**mcb, cAMP-dependent protein kinase regulatory subunit in Neurospora crassa**

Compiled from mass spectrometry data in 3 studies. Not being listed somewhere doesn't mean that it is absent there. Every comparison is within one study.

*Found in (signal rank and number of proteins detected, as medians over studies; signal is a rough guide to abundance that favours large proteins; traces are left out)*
conidia  rank 840 of 3600 (1 study)
cultured cells  rank 1000 of 3200 (2 studies, 820 to 1200)
mycelium  rank 1100 of 3600 (1 study)